Title: PP_0582 Thiolase family protein, Pseudomonas putida

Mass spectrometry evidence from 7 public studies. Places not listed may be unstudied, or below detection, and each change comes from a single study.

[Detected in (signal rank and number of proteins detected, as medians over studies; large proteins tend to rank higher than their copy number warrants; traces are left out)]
- cultured cells — #1100 of 2100 (5 studies, 860 to 1400)

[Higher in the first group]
- acetate vs glucose as carbon source — Pseudomonas putida KT2440 wild-type strain cultures — quantified only in WT acetate (n=3)
- 24 h vs 8 h in deepwell plates — Pseudomonas putida KT2440 engineered strain 2595 — 1.7-fold (n=3)
- 24 h vs 8 h in tubes — Pseudomonas putida KT2440 engineered strain 2595 — 1.5-fold (n=3)
- 48 h vs 8 h in tubes — Pseudomonas putida KT2440 engineered strain 2595 — 2.2-fold (n=3)
- CRISPRi PP_0368+PP_0751+PP_4189 vs control strain — Pseudomonas putida KT2440 CRISPRi strains engineered for isoprenol production — 1.7-fold (n=3)
- CRISPRi PP_0751+PP_4191 vs control strain — Pseudomonas putida KT2440 CRISPRi strains engineered for isoprenol production — 2-fold (n=3)